**Mus musculus Abhd1 – Protein ABHD1**

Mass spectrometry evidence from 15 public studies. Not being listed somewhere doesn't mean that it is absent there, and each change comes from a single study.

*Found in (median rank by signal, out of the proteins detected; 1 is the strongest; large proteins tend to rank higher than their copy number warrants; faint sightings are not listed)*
subcutaneous white adipose tissue; rank 1700 of 6100 (1 study)
gonadal adipose tissue; rank 1700 of 6400 (1 study)
C2C12 myotubes; rank 2100 of 5300 (2 studies, 2000 to 2100)
heart infarct border zone; rank 1900 of 2900 (1 study)
epididymal white adipose tissue; rank 2800 of 4400 (1 study)
glomerulus; rank 3600 of 7400 (2 studies, 3100 to 4100)
NIH-3T3 cells; rank 4000 of 6800 (1 study)
colon epithelial cells; rank 4400 of 7700 (1 study)
stomach; rank 4200 of 7100 (1 study)
large intestine; rank 4500 of 7300 (1 study)
cerebellum; rank 4500 of 6900 (1 study)
diaphragm; rank 4200 of 6100 (1 study)
brain; rank 5100 of 8400 (2 studies, 4300 to 5900)
embryonic fibroblasts; rank 5000 of 7700 (1 study)
lung; rank 4800 of 7000 (1 study)

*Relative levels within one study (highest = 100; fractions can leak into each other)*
subcutaneous white adipose tissue 100, gonadal adipose tissue 99, liver 48, skeletal muscle 43, down to spleen 21

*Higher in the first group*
DEN-induced tumor vs saline-treated liver [mitochondria isolated from liver of adult C3H/HeJ mice]: 2.5x (n=8)
DEN-induced tumor vs nontumor tissue of DEN-treated mice [mitochondria isolated from liver of adult C3H/HeJ mice]: 5.3x (n=9)

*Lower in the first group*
imiquimod with vehicle gel vs vehicle gel only [back skin of adult mice]: 1.6x (n=6)